== AAE13, Malonate--CoA ligase, Arabidopsis thaliana ==

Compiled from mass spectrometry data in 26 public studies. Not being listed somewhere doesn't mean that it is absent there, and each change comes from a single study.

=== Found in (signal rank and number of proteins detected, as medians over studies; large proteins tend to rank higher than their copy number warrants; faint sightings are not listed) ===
cell suspension culture — #1300 of 4800 (1 study)
seed — #2400 of 7800 (1 study)
leaf epidermis — #1700 of 3700 (1 study)
dry seed — #1600 of 2800 (1 study)
cultured cells — #2400 of 5100 (2 studies, 1700 to 3100)
whole plant — #2300 of 4600 (3 studies, 2000 to 2400)
leaf — #1900 of 2800 (1 study)
leaf epidermis (Arabidopsis thaliana with Fusarium graminearum) — #2200 of 3600 (1 study)
shoot — #2900 of 6000 (3 studies, 2400 to 3200)
root — #3300 of 7100 (4 studies, 2900 to 4000)
seedling — #3100 of 5600 (8 studies, middle half 2700 to 3700)

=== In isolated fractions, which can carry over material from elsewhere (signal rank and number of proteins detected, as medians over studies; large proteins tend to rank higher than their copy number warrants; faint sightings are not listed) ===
hypocotyl, cytosol — #750 of 2900 (1 study)
cell suspension culture, soluble fraction — #1400 of 6000 (1 study)
seed, monosomes — #1500 of 5900 (1 study)
seed, polysomes — #1600 of 6400 (1 study)

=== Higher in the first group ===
Cvi-0 vs Col-0, imbibed seeds, monosomal fraction — seeds of Arabidopsis thaliana accession Cvi-0 vs seeds of Arabidopsis thaliana accession Col-0 — 5.7× (n=3)
Cvi-0 vs Col-0, imbibed seeds, polysomal fraction — seeds of Arabidopsis thaliana accession Cvi-0 vs seeds of Arabidopsis thaliana accession Col-0 — 2.5× (n=3)
24 h white light vs 0 h (etiolated) — whole seedlings of Arabidopsis thaliana Col-0 grown 3 days in the dark — 1.6× (n=3)
48 h white light vs 0 h (etiolated) — whole seedlings of Arabidopsis thaliana Col-0 grown 3 days in the dark — 3.3× (n=3)
72 h white light vs 0 h (etiolated) — whole seedlings of Arabidopsis thaliana Col-0 grown 3 days in the dark — 2.9× (n=3)
96 h white light vs 0 h (etiolated) — whole seedlings of Arabidopsis thaliana Col-0 grown 3 days in the dark — 3.1× (n=3)
var1-1 mutant vs wild type, under cold stress at 12 °C — whole Arabidopsis thaliana plants — 1.8× (n=3)
nitrogen starvation vs control with nitrogen, in atg7 knockout — Arabidopsis thaliana plants — 1.5× (n=4)
nitrogen starvation vs control with nitrogen, in atg8 nine-gene mutant — Arabidopsis thaliana plants — 1.5× (n=4)

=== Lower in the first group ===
imbibed (48 h) vs freshly harvested seeds, polysomal fraction — seeds of Arabidopsis thaliana accession Col-0 — 3.3× (n=3)